== Caenorhabditis elegans proline--tRNA ligase (pars-1) ==

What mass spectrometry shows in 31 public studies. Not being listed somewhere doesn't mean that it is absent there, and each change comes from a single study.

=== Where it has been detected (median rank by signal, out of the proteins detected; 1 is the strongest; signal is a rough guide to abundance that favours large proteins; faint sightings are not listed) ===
  whole animal; rank 230 of 4700 (4 studies, 99 to 340)
  young adult; rank 200 of 3000 (4 studies, 180 to 400)
  whole body; rank 320 of 4700 (7 studies, 130 to 470)
  larva; rank 270 of 3300 (1 study)
  embryo; rank 250 of 1900 (1 study)
  dauer larva; rank 330 of 3100 (1 study)
  gonad; rank 300 of 2500 (1 study)
  L4 larva; rank 300 of 1700 (1 study)
  whole organism; rank 500 of 4100 (6 studies, 300 to 730)
  adult worm; rank 530 of 2100 (1 study)
  germline; rank 350 of 720 (1 study)
  intestine; rank 630 of 2100 (1 study)
  whole worm; rank 740 of 1400 (1 study)

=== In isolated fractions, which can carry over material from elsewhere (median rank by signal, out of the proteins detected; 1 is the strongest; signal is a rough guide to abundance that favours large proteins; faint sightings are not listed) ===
  whole-animal lysate, insoluble fraction; rank 220 of 2700 (1 study)
  whole-animal lysate, soluble fraction; rank 310 of 4000 (1 study)
  whole animal, insoluble fraction; rank 330 of 3900 (1 study)
  whole animal, polysomes; rank 680 of 2900 (1 study)

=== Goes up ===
  day 5 vs day 1 of adulthood, wild type, in whole adult C. elegans worms: 1.5x (n=4)

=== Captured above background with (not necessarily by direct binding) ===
  TurboID::PRG-1 pull-down vs TurboID::PIE-1 3'UTR control, in TurboID proximity-labelling pull-downs from adult Caenorhabditis elegans: 4.7x (n=3)

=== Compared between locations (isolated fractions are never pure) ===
  gonad vs intestine, single-worm tissue, in Caenorhabditis elegans: 2.3x higher (n=6)
  gonad vs intestine, tissue pooled from five worms, in Caenorhabditis elegans: 1.9x higher (n=4)
  gonad vs intestine, in Caenorhabditis elegans: 19x higher (n=3)